**26S proteasome regulatory subunit RPN3 (MGAL_10B088474) in Mytilus galloprovincialis**

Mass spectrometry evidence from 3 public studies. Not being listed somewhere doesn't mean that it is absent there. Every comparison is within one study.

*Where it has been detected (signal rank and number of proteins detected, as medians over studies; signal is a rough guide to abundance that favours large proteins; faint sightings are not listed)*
oocytes: rank 210 of 2700 (1 study)
gill: rank 610 of 3600 (1 study)
hemocytes: rank 600 of 1100 (1 study)